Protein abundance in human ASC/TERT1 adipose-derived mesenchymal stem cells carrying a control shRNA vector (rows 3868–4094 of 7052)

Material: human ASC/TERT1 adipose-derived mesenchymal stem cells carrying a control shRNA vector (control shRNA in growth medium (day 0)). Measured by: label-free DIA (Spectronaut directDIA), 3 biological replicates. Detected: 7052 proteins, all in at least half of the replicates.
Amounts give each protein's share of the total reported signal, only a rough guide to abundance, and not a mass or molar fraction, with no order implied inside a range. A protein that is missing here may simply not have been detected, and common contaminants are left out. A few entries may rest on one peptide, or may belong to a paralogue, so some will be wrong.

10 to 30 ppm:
* ABCC1
* ADH1B
* ADO
* AGPAT1
* AKAP9
* AMZ2
* ANO10
* ANTXR1
* ARHGAP24
* ARHGEF40
* ARIH2
* ARL6IP1
* ARL8A
* ARRB1
* ASH2L
* AVL9
* BAG4
* BLOC1S4
* BORCS6
* C11orf98
* CASP1
* CCBE1
* CDH11
* CDKN2B
* CEP43
* CHCHD4
* CHM
* CHMP3
* CHRAC1
* CIAO2B
* CLCC1
* CMTM3
* COA6
* COMMD4
* COMMD8
* COQ7
* CORO2B
* CPNE2
* CSNK1G3
* CUL7
* CWC27
* CYP20A1
* DBR1
* DCAF16
* DCDC1
* DCUN1D1
* DCUN1D3
* DDA1
* DDX24
* DGLUCY
* DIMT1
* DIP2A
* DIP2B
* DMD
* DMXL1
* DNAJC11
* DNAJC5
* DPP8
* DTX3L
* EFR3A
* EHHADH
* ELAC2
* ELOF1
* EMC3
* EML1
* EOGT
* EPG5
* EPHA2
* FAM168A
* FAM98A
* FBLN5
* FRYL
* GABARAP
* GATAD2A
* GDAP2
* GEMIN4
* GFM1
* GGA3
* GIPC1
* GIT1
* GK
* GNL2
* GPD1L
* GPR89A/GPR89B
* GPSM1
* GTF3C3
* H1-3
* HAPLN1
* HDGFL3
* HELZ
* HEMK2
* HEXIM1
* HLCS
* HMBS
* HPS3
* HSPA12A
* HTATIP2
* IGFBP6
* INTS4
* IPO11
* IRF9
* ISCU
* ITM2C
* KRAS
* KYAT1
* LAMA2
* LAPTM4A
* LARS2
* LGALS8
* LIX1L
* LRCH4
* LTV1
* MAF1
* MAP2K3
* MAPRE2
* MED12
* MEIS1/MEIS2
* METTL14
* MFAP4
* MIA2
* MMTAG2
* MOB2
* MPDU1
* MPP1
* MRGPRF
* MRPL14
* MRPL48
* MRPS2
* MSRB2
* MTMR2
* MYCBP
* NAA25
* NBPF26/NBPF9/NBPF14
* NCAPD2
* NCBP2
* NCKIPSD
* NDUFA9
* NELFE
* NFATC4
* NME7
* NPM3
* NSMAF
* NT5DC3
* OTUD4
* P2RX4
* PAGE5
* PAIP2
* PAPOLA
* PCDHGB5
* PDCL3
* PDS5B
* PECR
* PFKFB4
* PLGRKT
* POLR2H
* POLR3F
* POM121
* PPP4R2
* PPT1
* PRKCI
* PRKD2
* PXK
* RBM27
* RCL1
* RFT1
* RFX1
* RHPN2
* RIOK3
* RIOX1
* RIPK1
* RNF149
* RRP7A
* RUSF1
* RWDD4
* SARS2
* SERPING1
* SIL1
* SIPA1
* SIRT3
* SLC25A13
* SLC4A1AP
* SMAP
* SNX29
* SPOUT1
* SRGAP1
* SSH1
* STAMBPL1
* STEAP2
* STRIP1
* SYMPK
* SYNJ2BP
* SYNPO2
* TANC2
* TANGO2
* TANK
* TBC1D22A
* TJAP1
* TMLHE
* TOMM5
* TOR1B
* TRAFD1
* TRIM3
* TRIQK
* TRMT1L
* TSPAN9
* TTC9C
* TTLL13
* TUT7
* U2SURP
* UBASH3B
* UBE4B
* UBP1
* USP25
* UTP15
* VCAN
* VPS26C
* VPS8
* WDR33
* WDR6
* WDR70
* YEATS2
* YY1
* ZC2HC1A
* ZC3H14
* ZFP91
* ZNF330
* ZNG1B/ZNG1A